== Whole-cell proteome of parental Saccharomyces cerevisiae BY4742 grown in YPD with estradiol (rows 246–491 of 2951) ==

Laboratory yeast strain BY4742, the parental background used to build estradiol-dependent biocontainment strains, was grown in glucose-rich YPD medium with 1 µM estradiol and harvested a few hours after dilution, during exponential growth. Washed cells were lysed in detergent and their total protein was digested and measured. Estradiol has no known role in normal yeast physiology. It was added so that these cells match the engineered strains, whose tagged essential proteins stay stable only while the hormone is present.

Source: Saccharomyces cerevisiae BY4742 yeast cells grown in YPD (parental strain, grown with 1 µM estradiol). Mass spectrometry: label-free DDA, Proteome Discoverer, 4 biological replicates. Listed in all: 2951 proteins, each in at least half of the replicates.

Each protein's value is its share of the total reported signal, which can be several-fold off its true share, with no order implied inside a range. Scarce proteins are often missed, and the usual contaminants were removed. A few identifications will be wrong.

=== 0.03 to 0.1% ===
gene	protein name
ABF2	ARS-binding factor 2, mitochondrial
ABP1	Actin-binding protein
ACS2	Acetyl-coenzyme A synthetase 2
ADE1	Phosphoribosylaminoimidazole-succinocarboxamide synthase
ADE12	Adenylosuccinate synthetase
ADE16	Bifunctional purine biosynthesis protein ADE16
ADH3	Alcohol dehydrogenase 3, mitochondrial
ADH6	NADP-dependent alcohol dehydrogenase 6
ALD4	Potassium-activated aldehyde dehydrogenase, mitochondrial
APA1	Protein APA1
APE2	Aminopeptidase 2, mitochondrial
APE3	Aminopeptidase Y
ARA1	D-arabinose dehydrogenase [NAD(P)+] heavy chain
ARO4	Phospho-2-dehydro-3-deoxyheptonate aldolase, tyrosine-inhibited
ARO8	Aromatic/aminoadipate aminotransferase 1
ASN1	Asparagine synthetase [glutamine-hydrolyzing] 1
BAT1	Branched-chain-amino-acid aminotransferase, mitochondrial
BFR1	Nuclear segregation protein BFR1
BGL2	Glucan 1,3-beta-glucosidase
CAM1	Elongation factor 1-gamma 1
CAR2	Ornithine aminotransferase
CBF5	H/ACA ribonucleoprotein complex subunit CBF5
CCT2	T-complex protein 1 subunit beta
CCT3	T-complex protein 1 subunit gamma
CCT4	T-complex protein 1 subunit delta
CCT5	T-complex protein 1 subunit epsilon
CCT7	T-complex protein 1 subunit eta
CCT8	T-complex protein 1 subunit theta
CDC28	Cyclin-dependent kinase 1
CDC33	Eukaryotic translation initiation factor 4E
CDS1	Phosphatidate cytidylyltransferase
CFT2	Cleavage factor two protein 2
CHC1	Clathrin heavy chain
COP1	Coatomer subunit alpha
CPA2	Carbamoyl phosphate synthase arginine-specific large chain
CPR6	Peptidyl-prolyl cis-trans isomerase CPR6
DAK1	Dihydroxyacetone kinase 1
DLD3	D-2-hydroxyglutarate--pyruvate transhydrogenase DLD3
DPM1	Dolichol-phosphate mannosyltransferase
ECM33	Cell wall protein ECM33
ERG6	Sterol 24-C-methyltransferase ERG6
ERG7	Lanosterol synthase ERG7
FPR1	FK506-binding protein 1
FRD1	Fumarate reductase 1
FRS2	Phenylalanine--tRNA ligase alpha subunit
FSH1	Family of serine hydrolases 1
FUN12	Eukaryotic translation initiation factor 5B
GAS1	1,3-beta-glucanosyltransferase GAS1
GFA1	Glutamine--fructose-6-phosphate aminotransferase [isomerizing]
GLK1	Glucokinase-1
GLY1	Low specificity L-threonine aldolase
GPP2	Glycerol-1-phosphate phosphohydrolase 2
GUK1	Guanylate kinase
GVP36	Protein GVP36
HAM1	Inosine triphosphate pyrophosphatase
HEM13	Oxygen-dependent coproporphyrinogen-III oxidase
HIS1	ATP phosphoribosyltransferase
HPT1	Hypoxanthine-guanine phosphoribosyltransferase
HRI1	Protein HRI1
HSP26	Heat shock protein 26
HSP82	ATP-dependent molecular chaperone HSP82
HTS1	Histidine--tRNA ligase, mitochondrial
IDH1	Isocitrate dehydrogenase [NAD] subunit 1, mitochondrial
IDH2	Isocitrate dehydrogenase [NAD] subunit 2, mitochondrial
IDP1	Isocitrate dehydrogenase [NADP], mitochondrial
ILV2	Acetolactate synthase catalytic subunit, mitochondrial
KEL1	Kelch repeat-containing protein 1
LAT1	Dihydrolipoyllysine-residue acetyltransferase component of pyruvate dehydrogenase complex, mitochondrial
LPD1	Dihydrolipoyl dehydrogenase, mitochondrial
LYS20	Homocitrate synthase, cytosolic isozyme
MAE1	NAD-dependent malic enzyme, mitochondrial
MBF1	Multiprotein-bridging factor 1
MIR1	Mitochondrial phosphate carrier protein
NCL1	Multisite-specific tRNA:(cytosine-C(5))-methyltransferase
NEW1	[NU+] prion formation protein 1
NIP1	Eukaryotic translation initiation factor 3 subunit C
NOG1	Nucleolar GTP-binding protein 1
NOP15	Ribosome biogenesis protein 15
NOP58	Nucleolar protein 58
NSP1	Nucleoporin NSP1
NSR1	Nuclear localization sequence-binding protein
PDA1	Pyruvate dehydrogenase E1 component subunit alpha, mitochondrial
PDB1	Pyruvate dehydrogenase E1 component subunit beta, mitochondrial
PDI1	Protein disulfide-isomerase
PDR5	Pleiotropic ABC efflux transporter of multiple drugs
PDX3	Pyridoxamine 5'-phosphate oxidase
PIL1	Sphingolipid long chain base-responsive protein PIL1
PMI40	Mannose-6-phosphate isomerase
PRB1	Cerevisin
PRT1	Eukaryotic translation initiation factor 3 subunit B
PST2	Protoplast secreted protein 2
QCR2	Cytochrome b-c1 complex subunit 2, mitochondrial
RIB4	6,7-dimethyl-8-ribityllumazine synthase
RLI1	Translation initiation factor RLI1
RNR2	Ribonucleoside-diphosphate reductase small chain 1
RPA135	DNA-directed RNA polymerase I subunit RPA135
RPA190	DNA-directed RNA polymerase I subunit RPA190
RPB2	DNA-directed RNA polymerase II subunit RPB2
RPL16A	Large ribosomal subunit protein uL13A
RPL17B	Large ribosomal subunit protein uL22B
RPL21B	Large ribosomal subunit protein eL21B
RPL26B	Large ribosomal subunit protein uL24B
RPL42A	Large ribosomal subunit protein eL42A
RPL8A	Large ribosomal subunit protein eL8A
RPO21	DNA-directed RNA polymerase II subunit RPB1
RPS29B	Small ribosomal subunit protein uS14B
SAC6	Fimbrin
SAR1	Small COPII coat GTPase SAR1
SBP1	Single-stranded nucleic acid-binding protein
SEC14	SEC14 cytosolic factor
SEC27	Coatomer subunit beta'
SEC6	Exocyst complex component SEC6
SER1	Phosphoserine aminotransferase
SGT2	Small glutamine-rich tetratricopeptide repeat-containing protein 2
SHM1	Serine hydroxymethyltransferase, mitochondrial
SPE3	Spermidine synthase SPE3
SPF1	Endoplasmic reticulum transmembrane helix translocase
SSB2	Ribosome-associated molecular chaperone SSB2
SST2	Protein SST2
SUI3	Eukaryotic translation initiation factor 2 subunit beta
SUP35	Eukaryotic peptide chain release factor GTP-binding subunit
SUP45	Eukaryotic peptide chain release factor subunit 1
TIF34	Eukaryotic translation initiation factor 3 subunit I
TIF5	Eukaryotic translation initiation factor 5
TPS1	Alpha,alpha-trehalose-phosphate synthase [UDP-forming] 56 kDa subunit
TRP3	Multifunctional tryptophan biosynthesis protein
TRX2	Thioredoxin-2
TUB2	Tubulin beta chain
TUF1	Elongation factor Tu, mitochondrial
TYS1	Tyrosine--tRNA ligase, cytoplasmic
UBA1	Ubiquitin-activating enzyme E1 1
UBP10	Ubiquitin carboxyl-terminal hydrolase 10
URA4	Dihydroorotase
VMA13	V-type proton ATPase subunit H
VMA4	V-type proton ATPase subunit E
VMA6	V-type proton ATPase subunit d
VPS1	Vacuolar protein sorting-associated protein 1
VPS13	Intermembrane lipid transfer protein VPS13
VTC3	Vacuolar transporter chaperone 3 complex subunit 3
VTC4	Vacuolar transporter chaperone complex subunit 4
WRS1	Tryptophan--tRNA ligase, cytoplasmic
WTM1	Transcriptional modulator WTM1
YBR220C	Uncharacterized membrane protein YBR220C
YHB1	Flavohemoprotein
YKT6	Synaptobrevin homolog YKT6
YMR226C	NADP-dependent 3-hydroxy acid dehydrogenase
YNL247W	Cysteine--tRNA ligase
YRA1	RNA annealing protein YRA1

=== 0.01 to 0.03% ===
gene	protein name
ADE2	Phosphoribosylaminoimidazole carboxylase
ADE4	Amidophosphoribosyltransferase
ARC35	Actin-related protein 2/3 complex subunit 2
ARO2	Chorismate synthase ARO2
ARX1	Probable metalloprotease ARX1
ATP3	ATP synthase subunit gamma, mitochondrial
BAT2	Branched-chain-amino-acid aminotransferase, cytosolic
BUL2	Ubiquitin ligase-binding protein BUL2
CBR1	NADH-cytochrome b5 reductase 1
CCT6	T-complex protein 1 subunit zeta
COR1	Cytochrome b-c1 complex subunit 1, mitochondrial
CPR3	Peptidyl-prolyl cis-trans isomerase C, mitochondrial
CPR5	Peptidyl-prolyl cis-trans isomerase D
DBP5	ATP-dependent RNA helicase DBP5
DHH1	ATP-dependent RNA helicase DHH1
EBP2	rRNA-processing protein EBP2
ENA5	Sodium/potassium exporting P-type ATPase 5
ERG11	Lanosterol 14-alpha demethylase CYP51
ERG20	Farnesyl pyrophosphate synthase
ERP2	Protein ERP2
FAA4	Long-chain-fatty-acid--CoA ligase 4
FPR3	Peptidyl-prolyl cis-trans isomerase
FPR4	FK506-binding protein 4
GCN20	Protein GCN20
GET3	ATPase GET3
GIS2	Zinc finger protein GIS2
GLR1	Glutathione reductase
GPD1	Glycerol-3-phosphate dehydrogenase [NAD(+)] 1
HAS1	ATP-dependent RNA helicase HAS1
HCR1	Eukaryotic translation initiation factor 3 subunit J
HNT1	Adenosine 5'-monophosphoramidase HNT1
HSP10	10 kDa heat shock protein, mitochondrial
IKI3	Elongator complex protein 1
ILV1	Threonine dehydratase, mitochondrial
ILV6	Acetolactate synthase small subunit, mitochondrial
IMD4	Inosine-5'-monophosphate dehydrogenase 4
KES1	Oxysterol-binding protein homolog 4
LRP1	Exosome complex protein LRP1
LSP1	Sphingolipid long chain base-responsive protein LSP1
MDH1	Malate dehydrogenase, mitochondrial
MIS1	C-1-tetrahydrofolate synthase, mitochondrial
NAT1	N-terminal acetyltransferase A complex subunit NAT1
NCP1	NADPH--cytochrome P450 reductase
NNT1	Protein N-terminal and lysine N-methyltransferase EFM7
NPL3	Serine/arginine (SR)-type shuttling mRNA binding protein NPL3
NTA1	Protein N-terminal amidase
PAA1	Polyamine N-acetyltransferase 1
PEP4	Saccharopepsin
PGM2	Phosphoglucomutase 2
PHO84	Inorganic phosphate transporter PHO84
PHO88	SRP-independent targeting protein 3
PRE10	Probable proteasome subunit alpha type-7
PRO2	Gamma-glutamyl phosphate reductase
PRP43	Pre-mRNA-splicing factor ATP-dependent RNA helicase PRP43
PRS3	Ribose-phosphate pyrophosphokinase 3
PYP1	Polyol phosphate phosphatase PYP1
RNA1	Ran GTPase-activating protein 1
RNR1	Ribonucleoside-diphosphate reductase large chain 1
RPA34	DNA-directed RNA polymerase I subunit RPA34
RPC40	DNA-directed RNA polymerases I and III subunit RPAC1
RPL24B	Large ribosomal subunit protein eL24B
RPL29	Large ribosomal subunit protein eL29
RPL4B	Large ribosomal subunit protein uL4B
RPN1	26S proteasome regulatory subunit RPN1
RPN2	26S proteasome regulatory subunit RPN2
RPN7	26S proteasome regulatory subunit RPN7
RPP2B	Large ribosomal subunit protein P2B
RPT1	26S proteasome regulatory subunit 7 homolog
RRP12	Ribosomal RNA-processing protein 12
SAC1	Phosphatidylinositol-3-phosphatase SAC1
SAM1	S-adenosylmethionine synthase 1
SEC13	Protein transport protein SEC13
SEC21	Coatomer subunit gamma
SEC23	Protein transport protein SEC23
SEC24	Protein transport protein SEC24
SEC26	Coatomer subunit beta
SEC31	Protein transport protein SEC31
SIS1	Protein SIS1
SPT16	FACT complex subunit SPT16
SPT6	Transcription elongation factor SPT6
SRP1	Importin subunit alpha
SUI2	Eukaryotic translation initiation factor 2 subunit alpha
SYP1	Suppressor of yeast profilin deletion
TCB3	Tricalbin-3
TIF4631	Eukaryotic initiation factor 4F subunit p150
TOM70	Mitochondrial import receptor subunit TOM70
TRP2	Anthranilate synthase component 1
TUB1	Tubulin alpha-1 chain
VMA10	V-type proton ATPase subunit G
VMA5	V-type proton ATPase subunit C
VTC1	Vacuolar transporter chaperone complex subunit 1
YMR099C	Glucose-6-phosphate 1-epimerase
YNK1	Nucleoside diphosphate kinase
YOR289W	Uncharacterized protein YOR289W
YPT1	GTP-binding protein YPT1
YRB1	Ran-specific GTPase-activating protein 1
ZEO1	Protein ZEO1
ZWF1	Glucose-6-phosphate 1-dehydrogenase